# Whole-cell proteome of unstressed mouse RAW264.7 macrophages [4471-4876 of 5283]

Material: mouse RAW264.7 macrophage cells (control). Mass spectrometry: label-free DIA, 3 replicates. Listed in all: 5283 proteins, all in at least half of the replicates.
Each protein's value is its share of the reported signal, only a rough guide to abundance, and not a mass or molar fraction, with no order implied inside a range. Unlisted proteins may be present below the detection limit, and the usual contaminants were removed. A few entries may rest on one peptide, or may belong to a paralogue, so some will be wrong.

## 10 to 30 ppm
Ankrd13a (Ankyrin repeat domain-containing protein 13A); Ankrd54 (Ankyrin repeat domain-containing protein 54); Chmp7 (Charged multivesicular body protein 7); Cks1b (Cyclin-dependent kinases regulatory subunit 1); Dhx33 (ATP-dependent RNA helicase DHX33); Eno2 (Gamma-enolase); Fcsk (L-fucose kinase); Grm1 (Metabotropic glutamate receptor 1); Hps5 (BLOC-2 complex member HPS5); Irf2bp1 (Interferon regulatory factor 2-binding protein 1); Kdsr (3-ketodihydrosphingosine reductase); Mtmr3 (Phosphatidylinositol-3,5-bisphosphate 3-phosphatase MTMR3); Otulin (Ubiquitin thioesterase otulin); Pnpla7 (Patatin-like phospholipase domain-containing protein 7); Utp23 (rRNA-processing protein UTP23 homolog); Znf280c (Zinc finger protein 280C).

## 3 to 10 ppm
Aasdhppt (L-aminoadipate-semialdehyde dehydrogenase-phosphopantetheinyl transferase); Abcd4 (Lysosomal cobalamin transporter ABCD4); Abhd10 (Palmitoyl-protein thioesterase ABHD10, mitochondrial); Acod1 (Cis-aconitate decarboxylase); Adam9 (Disintegrin and metalloproteinase domain-containing protein 9); Afg2b (ATPase family gene 2 protein homolog B); Aga (N(4)-(beta-N-acetylglucosaminyl)-L-asparaginase); Ak6 (Adenylate kinase isoenzyme 6); Akap1 (A-kinase anchor protein 1, mitochondrial); Aldh6a1 (Methylmalonate-semialdehyde/malonate-semialdehyde dehydrogenase [acylating], mitochondrial); Alg1 (Chitobiosyldiphosphodolichol beta-mannosyltransferase); Alg2 (Alpha-1,3/1,6-mannosyltransferase ALG2); Alg9 (Alpha-1,2-mannosyltransferase ALG9); Amacr (Alpha-methylacyl-CoA racemase); Ambra1 (Activating molecule in BECN1-regulated autophagy protein 1).
Anapc2 (Anaphase-promoting complex subunit 2); Ankle2 (Ankyrin repeat and LEM domain-containing protein 2); Ankrd44 (Serine/threonine-protein phosphatase 6 regulatory ankyrin repeat subunit B); Ankrd52 (Serine/threonine-protein phosphatase 6 regulatory ankyrin repeat subunit C); Arfgap3 (ADP-ribosylation factor GTPase-activating protein 3); Arfgef3 (Brefeldin A-inhibited guanine nucleotide-exchange protein 3); Arhgap10 (Rho GTPase-activating protein 10); Arhgap25 (Rho GTPase-activating protein 25); Arhgef40 (Rho guanine nucleotide exchange factor 40); Armc1 (Armadillo repeat-containing protein 1); Armh3 (Armadillo-like helical domain-containing protein 3); Arnt (Aryl hydrocarbon receptor nuclear translocator); Asxl2 (Putative Polycomb group protein ASXL2); Atg2a (Autophagy-related protein 2 homolog A); Atg5 (Autophagy protein 5).
Atp11c (Phospholipid-transporting ATPase 11C); Atp2b4 (Plasma membrane calcium-transporting ATPase 4); Aurka (Aurora kinase A); Aven (Cell death regulator Aven); B4galt5 (Beta-1,4-galactosyltransferase 5); Baiap2 (BAR/IMD domain-containing adapter protein 2); Bet1 (BET1 homolog); Blnk (B-cell linker protein); Bnip2/Atcay (BCL2/adenovirus E1B 19 kDa protein-interacting protein 2); Bod1l (Biorientation of chromosomes in cell division protein 1-like 1); Borcs7 (BLOC-1-related complex subunit 7); Brat1 (Integrator complex assembly factor BRAT1); Brd3 (Bromodomain-containing protein 3); Bscl2 (Seipin); Btg1 (Protein BTG1).
Bub1b (Mitotic checkpoint serine/threonine-protein kinase BUB1 beta); Bud13 (BUD13 homolog); Calhm2 (Calcium homeostasis modulator protein 2); Camk1d (Calcium/calmodulin-dependent protein kinase type 1D); Camkk2 (Calcium/calmodulin-dependent protein kinase kinase 2); Casc3 (Protein CASC3); Casp2 (Caspase-2); Castor1 (Cytosolic arginine sensor for mTORC1 subunit 1); Ccdc51 (Mitochondrial potassium channel); Ccdc88a (Girdin); Ccnh (Cyclin-H); Cd276 (CD276 antigen); Cd33 (Myeloid cell surface antigen CD33); Cd48 (CD48 antigen); Cdc42se1 (CDC42 small effector protein 1).
Cdk18 (Cyclin-dependent kinase 18); Cds2 (Phosphatidate cytidylyltransferase 2); Cenpe (Centromere-associated protein E); Cep131 (Centrosomal protein of 131 kDa); Cfap418 (Cilia- and flagella-associated protein 418); Chd2 (Chromodomain-helicase-DNA-binding protein 2); Chm (Rab proteins geranylgeranyltransferase component A 1); Cisd3 (CDGSH iron-sulfur domain-containing protein 3, mitochondrial); Cmip (C-Maf-inducing protein); Cnnm3 (Metal transporter CNNM3); Cnot11 (CCR4-NOT transcription complex subunit 11); Cnp (2',3'-cyclic-nucleotide 3'-phosphodiesterase); Cog1 (Conserved oligomeric Golgi complex subunit 1); Cog4 (Conserved oligomeric Golgi complex subunit 4); Col4a1 (Collagen alpha-1(IV) chain).
Cox18 (Cytochrome c oxidase assembly protein COX18, mitochondrial); Cpne2 (Copine-2); Cpped1 (Serine/threonine-protein phosphatase CPPED1); Csgalnact2 (Chondroitin sulfate N-acetylgalactosaminyltransferase 2); Cstf2t (Cleavage stimulation factor subunit 2 tau variant); Ctdspl2 (CTD small phosphatase-like protein 2); Dcaf5 (DDB1- and CUL4-associated factor 5); Decr2 (Peroxisomal 2,4-dienoyl-CoA reductase [(3E)-enoyl-CoA-producing]); Dennd4b (DENN domain-containing protein 4B); Dgki (Diacylglycerol kinase iota); Dhrs3 (Short-chain dehydrogenase/reductase 3); Dmac2l (ATP synthase subunit s, mitochondrial); Dna2 (DNA replication ATP-dependent helicase/nuclease DNA2); Dnajb4 (DnaJ homolog subfamily B member 4); Dnajc1 (DnaJ homolog subfamily C member 1).
Dnajc21 (DnaJ homolog subfamily C member 21); Dock1 (Dedicator of cytokinesis protein 1); Dpp9 (Dipeptidyl peptidase 9); Dusp12 (Dual specificity protein phosphatase 12); E2f4 (Transcription factor E2F4); Ears2 (Nondiscriminating glutamyl-tRNA synthetase EARS2, mitochondrial); Eef2kmt (Protein-lysine N-methyltransferase EEF2KMT); Eif4e2 (Eukaryotic translation initiation factor 4E type 2); Eif4e3 (Eukaryotic translation initiation factor 4E type 3); Eif4ebp2 (Eukaryotic translation initiation factor 4E-binding protein 2); Elof1 (Transcription elongation factor 1 homolog); Endog (Endonuclease G, mitochondrial); Enpp4 (Bis(5'-adenosyl)-triphosphatase enpp4); Ep400 (E1A-binding protein p400); Epm2aip1 (EPM2A-interacting protein 1).
Ercc3 (General transcription and DNA repair factor IIH helicase/translocase subunit XPB); Esrra/Esrrb (Steroid hormone receptor ERR1); Etv3 (ETS translocation variant 3); Exd2 (Exonuclease 3'-5' domain-containing protein 2); Exoc8 (Exocyst complex component 8); Ezh2 (Histone-lysine N-methyltransferase EZH2); Fah (Fumarylacetoacetase); Fam111a (Serine protease FAM111A); Fam177a1 (Protein FAM177A1); Fam20b (Glycosaminoglycan xylosylkinase); Fam32a (Protein FAM32A); Fbxo30 (F-box only protein 30); Fbxo38 (F-box only protein 38); Fbxo7 (F-box only protein 7); Fnbp1l (Formin-binding protein 1-like).
Fndc3b (Fibronectin type III domain-containing protein 3B); Fsaf1 (40S small subunit processome assembly factor 1); Gabarap (Gamma-aminobutyric acid receptor-associated protein); Galnt1 (Polypeptide N-acetylgalactosaminyltransferase 1); Galnt2 (Polypeptide N-acetylgalactosaminyltransferase 2); Gemin7 (Gem-associated protein 7); Gfod1 (Glucose-fructose oxidoreductase domain-containing protein 1); Gle1 (mRNA export factor GLE1); Glt8d1 (Glycosyltransferase 8 domain-containing protein 1); Gnptab (N-acetylglucosamine-1-phosphotransferase subunits alpha/beta); Gnptg (N-acetylglucosamine-1-phosphotransferase subunit gamma); Golga4 (Golgin subfamily A member 4); Gorasp1 (Golgi reassembly-stacking protein 1); Gpat4 (Glycerol-3-phosphate acyltransferase 4); Gpatch4 (G patch domain-containing protein 4).
Gpr89 (Golgi pH regulator); Grtp1 (Growth hormone-regulated TBC protein 1); Gtpbp10 (GTP-binding protein 10); Haghl (Hydroxyacylglutathione hydrolase-like protein); Haus4 (HAUS augmin-like complex subunit 4); Hddc3 (Guanosine-3',5'-bis(diphosphate) 3'-pyrophosphohydrolase MESH1); Heatr5a (HEAT repeat-containing protein 5A); Hmg20a (High mobility group protein 20A); Hsd17b7 (3-keto-steroid reductase/17-beta-hydroxysteroid dehydrogenase 7); Hsdl2 (Hydroxysteroid dehydrogenase-like protein 2); Hycc1 (Hyccin); Iba57 (Iron-sulfur cluster assembly factor IBA57, mitochondrial); Ifih1 (Interferon-induced helicase C domain-containing protein 1); Ifrd1 (Interferon-related developmental regulator 1); Igf2bp2 (Insulin-like growth factor 2 mRNA-binding protein 2).
Igsf8 (Immunoglobulin superfamily member 8); Ikbke (Inhibitor of nuclear factor kappa-B kinase subunit epsilon); Inip (SOSS complex subunit C); Ipo13 (Importin-13); Itm2c (Integral membrane protein 2C); Jmjd1c (Probable JmjC domain-containing histone demethylation protein 2C); Jtb (Protein JTB); Kct2 (Keratinocyte-associated transmembrane protein 2); Kdm4a (Lysine-specific demethylase 4A); Kiaa0513 (Uncharacterized protein KIAA0513); Kif16b (Kinesin-like protein KIF16B); Kif22 (Kinesin-like protein KIF22); Kif27 (Kinesin-like protein KIF27); Kif3a (Kinesin-like protein KIF3A); Klhl25 (Kelch-like protein 25).
Lclat1 (Lysocardiolipin acyltransferase 1); Ldah (Lipid droplet-associated hydrolase); Ldlr (Low-density lipoprotein receptor); Lgals8 (Galectin-8); Lgals9 (Galectin-9); Lmbrd1 (Lysosomal cobalamin transport escort protein LMBD1); Lrrc25 (Leucine-rich repeat-containing protein 25); Man2a2 (Alpha-mannosidase 2x); Map2k7 (Dual specificity mitogen-activated protein kinase kinase 7); Map3k5 (Mitogen-activated protein kinase kinase kinase 5); Map4k4 (Mitogen-activated protein kinase kinase kinase kinase 4); Map7d2 (MAP7 domain-containing protein 2); Mark2 (Serine/threonine-protein kinase MARK2); Maz (Myc-associated zinc finger protein); Mcfd2 (Multiple coagulation factor deficiency protein 2 homolog).
Mcm3ap (Germinal-center associated nuclear protein); Med10 (Mediator of RNA polymerase II transcription subunit 10); Med12/Med12l (Mediator of RNA polymerase II transcription subunit 12); Med16 (Mediator of RNA polymerase II transcription subunit 16); Med24 (Mediator of RNA polymerase II transcription subunit 24); Mettl17 (Ribosome assembly protein METTL17, mitochondrial); Mettl3 (N(6)-adenosine-methyltransferase catalytic subunit METTL3); Micu1 (Calcium uptake protein 1, mitochondrial); Mios (GATOR2 complex protein MIOS); Mlkl (Mixed lineage kinase domain-like protein); Mlst8 (Target of rapamycin complex subunit LST8); Mrpl20 (Large ribosomal subunit protein bL20m); Mrpl32 (Large ribosomal subunit protein bL32m); Mrpl42 (Large ribosomal subunit protein mL42); Mrpl57 (Large ribosomal subunit protein mL63).
mt-Co3 (Cytochrome c oxidase subunit 3); Mt1 (Metallothionein-1); Mthfs (5-formyltetrahydrofolate cyclo-ligase); Mtmr1 (Phosphatidylinositol-3-phosphate phosphatase MTMR1); Mtmr14 (Phosphatidylinositol-3,5-bisphosphate 3-phosphatase MTMR14); Mtrf1l (Peptide chain release factor 1-like, mitochondrial); Myo10 (Unconventional myosin-X); Myo7a (Unconventional myosin-VIIa); Naa38 (N-alpha-acetyltransferase 38, NatC auxiliary subunit); Nabp2 (SOSS complex subunit B1); Nanp (N-acylneuraminate-9-phosphatase); Nav1 (Neuron navigator 1); Nckipsd (NCK-interacting protein with SH3 domain); Ncor2 (Nuclear receptor corepressor 2); Nde1/Ndel1 (Nuclear distribution protein nudE homolog 1).
Ndufa11 (NADH dehydrogenase [ubiquinone] 1 alpha subcomplex subunit 11); Nelfcd (Negative elongation factor D); Nfatc2ip (NFATC2-interacting protein); Ngly1 (Peptide-N(4)-(N-acetyl-beta-glucosaminyl)asparagine amidase); Nipsnap3b (Protein NipSnap homolog 3B); Nol12 (Nucleolar protein 12); Nop53 (Ribosome biogenesis protein NOP53); Nt5c3a (Cytosolic 5'-nucleotidase 3A); Nudt14 (Uridine diphosphate glucose pyrophosphatase NUDT14); Nudt7 (Peroxisomal coenzyme A diphosphatase NUDT7); Nup42 (Nucleoporin NUP42); Pacc1 (Proton-activated chloride channel); Pacs2 (Phosphofurin acidic cluster sorting protein 2); Pam16 (Mitochondrial import inner membrane translocase subunit TIM16); Pan3 (PAN2-PAN3 deadenylation complex subunit Pan3).
Parp2 (Poly [ADP-ribose] polymerase 2); Parp4 (Protein mono-ADP-ribosyltransferase PARP4); Pdcd2l (Programmed cell death protein 2-like); Pde4d (3',5'-cyclic-AMP phosphodiesterase 4D); Pdf (Peptide deformylase, mitochondrial); Pdp1 ([Pyruvate dehydrogenase [acetyl-transferring]]-phosphatase 1, mitochondrial); Pdpr (Pyruvate dehydrogenase phosphatase regulatory subunit, mitochondrial); Pdrg1 (p53 and DNA damage-regulated protein 1); Pex1 (Peroxisomal ATPase PEX1); Pex6 (Peroxisomal ATPase PEX6); Pex7 (Peroxisomal targeting signal 2 receptor); Phactr4 (Phosphatase and actin regulator 4); Phka2 (Phosphorylase b kinase regulatory subunit alpha, liver isoform); Phkb (Phosphorylase b kinase regulatory subunit beta); Phkg2 (Phosphorylase b kinase gamma catalytic chain, liver/testis isoform).
Phrf1 (PHD and RING finger domain-containing protein 1); Phyh (Phytanoyl-CoA dioxygenase, peroxisomal); Pi4kb (Phosphatidylinositol 4-kinase beta); Pias1 (E3 SUMO-protein ligase PIAS1); Piezo1 (Piezo-type mechanosensitive ion channel component 1); Pik3cd (Phosphatidylinositol 4,5-bisphosphate 3-kinase catalytic subunit delta isoform); Pikfyve (1-phosphatidylinositol 3-phosphate 5-kinase); Pip4k2b (Phosphatidylinositol 5-phosphate 4-kinase type-2 beta); Pklr (Pyruvate kinase PKLR); Plekhs1 (Pleckstrin homology domain-containing family S member 1); Pnpla8 (Calcium-independent phospholipase A2-gamma); Polr3g (DNA-directed RNA polymerase III subunit RPC7); Pomp (Proteasome maturation protein); Ppcs (Phosphopantothenate--cysteine ligase); Ppfia2 (Liprin-alpha-2).
Ppm1l (Protein phosphatase 1L); Ppox (Protoporphyrinogen oxidase); Ppp4r3b (Serine/threonine-protein phosphatase 4 regulatory subunit 3B); Prc1 (Protein regulator of cytokinesis 1); Prkch (Protein kinase C eta type); Prr14 (Proline-rich protein 14); Psmc3ip (Homologous-pairing protein 2 homolog); Psrc1 (Proline/serine-rich coiled-coil protein 1); Ptdss1 (Phosphatidylserine synthase 1); Pten (Phosphatidylinositol 3,4,5-trisphosphate 3-phosphatase and dual-specificity protein phosphatase PTEN); Ptpmt1 (Phosphatidylglycerophosphatase and protein-tyrosine phosphatase 1); Pwwp3a (PWWP domain-containing DNA repair factor 3A); Q5XFZ0 (UPF0711 protein C18orf21 homolog); Qpctl (Glutaminyl-peptide cyclotransferase-like protein); Rab11fip2 (Rab11 family-interacting protein 2).
Rab7b (Ras-related protein Rab-7b); Rad18 (E3 ubiquitin-protein ligase RAD18); Raet1c (Retinoic acid early-inducible protein 1-gamma); Rasa2 (Ras GTPase-activating protein 2); Rbbp9 (Serine hydrolase RBBP9); Rbfa (Putative ribosome-binding factor A, mitochondrial); Rbm12b2/Rbm12b1 (RNA-binding protein 12B-B); Rcbtb2 (RCC1 and BTB domain-containing protein 2); Rcc1l (RCC1-like G exchanging factor-like protein); Retreg2 (Reticulophagy regulator 2); Rfx1 (MHC class II regulatory factor RFX1); Rhof (Rho-related GTP-binding protein RhoF); Rint1 (RAD50-interacting protein 1); Ripk2 (Receptor-interacting serine/threonine-protein kinase 2); Rlig1 (RNA ligase 1).
Rmc1 (Regulator of MON1-CCZ1 complex); Rmnd5a (E3 ubiquitin-protein ligase RMND5A); Rnf31 (E3 ubiquitin-protein ligase RNF31); Romo1 (Reactive oxygen species modulator 1); Rpusd3 (Mitochondrial mRNA pseudouridine synthase Rpusd3); Rrm2 (Ribonucleoside-diphosphate reductase subunit M2); Rusf1 (RUS family member 1); Sbf2 (Myotubularin-related protein 13); Scrn3 (Secernin-3); Sdf2 (Stromal cell-derived factor 2); Senp7 (Sentrin-specific protease 7); Sergef (Secretion-regulating guanine nucleotide exchange factor); Sesn2 (Sestrin-2); Sfxn2 (Sideroflexin-2); Sgf29 (SAGA-associated factor 29).
Sh3bp2 (SH3 domain-binding protein 2); Shoc2 (Leucine-rich repeat protein SHOC-2); Sigmar1 (Sigma non-opioid intracellular receptor 1); Sirt5 (NAD-dependent protein deacylase sirtuin-5, mitochondrial); Sirt7 (NAD-dependent protein deacetylase sirtuin-7); Slc25a17 (Peroxisomal membrane protein PMP34); Slc25a51 (Mitochondrial nicotinamide adenine dinucleotide transporter SLC25A51); Slc27a1 (Long-chain fatty acid transport protein 1); Slc27a4 (Long-chain fatty acid transport protein 4); Slc30a9 (Proton-coupled zinc antiporter SLC30A9, mitochondrial); Slc38a10 (Solute carrier family 38 member 10); Slc38a7 (Sodium-coupled neutral amino acid transporter 7); Slc4a2 (Anion exchange protein 2); Slc7a6os (Probable RNA polymerase II nuclear localization protein SLC7A6OS); Slfn9 (Schlafen family member 9).
Slmap (Sarcolemmal membrane-associated protein); Smarca2 (SWI/SNF-related matrix-associated actin-dependent regulator of chromatin subfamily A member 2); Smcr8 (Guanine nucleotide exchange protein SMCR8); Smpd2 (Sphingomyelin phosphodiesterase 2); Smug1 (Single-strand selective monofunctional uracil DNA glycosylase); Snx15 (Sorting nexin-15); Sp1 (Transcription factor Sp1); Spg7 (Mitochondrial inner membrane m-AAA protease component paraplegin); Spp1 (Osteopontin); Ssh3 (Protein phosphatase Slingshot homolog 3); Stambpl1 (AMSH-like protease); Stat5b (Signal transducer and activator of transcription 5B); Stx2 (Syntaxin-2); Stx5 (Syntaxin-5); Sumo3 (Small ubiquitin-related modifier 3).
Tacc3 (Transforming acidic coiled-coil-containing protein 3); Taf10 (Transcription initiation factor TFIID subunit 10); Taf5l (TAF5-like RNA polymerase II p300/CBP-associated factor-associated factor 65 kDa subunit 5L); Tank (TRAF family member-associated NF-kappa-B activator); Tarbp1 (tRNA (guanosine(18)-2'-O)-methyltransferase TARBP1); Tbc1d10b (TBC1 domain family member 10B); Tbck (TBC domain-containing protein kinase-like protein); Tbp/Tbpl2 (TATA-box-binding protein); Tdp2 (Tyrosyl-DNA phosphodiesterase 2); Tdrd3 (Tudor domain-containing protein 3); Terf2 (Telomeric repeat-binding factor 2); Terf2ip (Telomeric repeat-binding factor 2-interacting protein 1); Tex30 (Testis-expressed protein 30); Tfb1m (Dimethyladenosine transferase 1, mitochondrial); Tfb2m (Dimethyladenosine transferase 2, mitochondrial).
Tfeb (Transcription factor EB); Tgs1 (Trimethylguanosine synthase); Tmem41b (Transmembrane protein 41B); Tmub1 (Transmembrane and ubiquitin-like domain-containing protein 1); Tnip1 (TNFAIP3-interacting protein 1); Tnn (Tenascin-N); Tor4a (Torsin-4A); Trappc9 (Trafficking protein particle complex subunit 9); Triap1 (TP53-regulated inhibitor of apoptosis 1); Trim32 (E3 ubiquitin-protein ligase TRIM32); Trip4 (Activating signal cointegrator 1); Trit1 (tRNA dimethylallyltransferase); Trub1 (Pseudouridylate synthase TRUB1); Trub2 (Pseudouridylate synthase TRUB2, mitochondrial); Tsc22d1 (TSC22 domain family protein 1).
Ttc7a (Tetratricopeptide repeat protein 7A); Ttf2 (Transcription termination factor 2); Ttpal (Alpha-tocopherol transfer protein-like); Tubg2 (Tubulin gamma-2 chain); Tubgcp4 (Gamma-tubulin complex component 4); Tut4 (Terminal uridylyltransferase 4); Txndc15 (Thioredoxin domain-containing protein 15); Txnl4a (Thioredoxin-like protein 4A); Tyrobp (TYRO protein tyrosine kinase-binding protein); Ube2g1 (Ubiquitin-conjugating enzyme E2 G1); Ube2j1 (Ubiquitin-conjugating enzyme E2 J1); Ube2q2 (Ubiquitin-conjugating enzyme E2 Q2); Usf1 (Upstream stimulatory factor 1); Usp3 (Ubiquitin carboxyl-terminal hydrolase 3); Usp46/Usp12 (Ubiquitin carboxyl-terminal hydrolase 46).
Uvrag (UV radiation resistance-associated protein); Vhl (von Hippel-Lindau disease tumor suppressor); Vps72 (Vacuolar protein sorting-associated protein 72 homolog); Vps8 (Vacuolar protein sorting-associated protein 8 homolog); Wars2 (Tryptophan--tRNA ligase, mitochondrial); Wbp4 (WW domain-binding protein 4); Wdr45 (WD repeat domain phosphoinositide-interacting protein 4); Wdr45b (WD repeat domain phosphoinositide-interacting protein 3); Zfyve19 (Abscission/NoCut checkpoint regulator); Zmym2 (Zinc finger MYM-type protein 2); Zmym4 (Zinc finger MYM-type protein 4); Znf143 (Zinc finger protein 143); Znf24 (Zinc finger protein 24); Znf431 (Zinc finger protein 431); Znfx1 (NFX1-type zinc finger-containing protein 1).